Title: TACC2 (TACC2 protein), Bos taurus

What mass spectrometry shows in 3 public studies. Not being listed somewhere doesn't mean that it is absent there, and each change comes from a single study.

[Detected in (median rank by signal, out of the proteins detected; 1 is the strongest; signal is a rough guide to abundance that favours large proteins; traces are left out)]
testis [rank 690 of 4400 (1 study)]
submandibular gland [rank 2100 of 3100 (1 study)]
arcuate nucleus [rank 2600 of 4300 (1 study)]